## SPARC (BM-40) in Drosophila melanogaster

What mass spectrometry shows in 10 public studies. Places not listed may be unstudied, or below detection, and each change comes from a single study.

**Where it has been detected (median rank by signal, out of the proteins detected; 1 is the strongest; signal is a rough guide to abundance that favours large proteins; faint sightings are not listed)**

S2 cells; rank 460 of 1400 (1 study)
S2 cells (Drosophila melanogaster with Cricket paralysis virus); rank 520 of 1400 (1 study)
prepupa; rank 2400 of 6900 (1 study)
S2R+ cells; rank 2100 of 4200 (1 study)
larva; rank 2400 of 5100 (2 studies, 1500 to 3400)
testis; rank 2800 of 5700 (1 study)
head; rank 2700 of 5300 (3 studies, 2100 to 4300)

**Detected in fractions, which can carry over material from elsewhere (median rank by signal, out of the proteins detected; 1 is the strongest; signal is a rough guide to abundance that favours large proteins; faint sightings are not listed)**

L2-4 cells, membranes; rank 1100 of 3900 (1 study)

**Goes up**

indirect flight muscles of adult Drosophila melanogaster; salm knockdown vs wild type: 1.9× (n=2)

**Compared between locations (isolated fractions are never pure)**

Drosophila melanogaster; jump muscle vs flight muscle: 1.4× higher (n=2)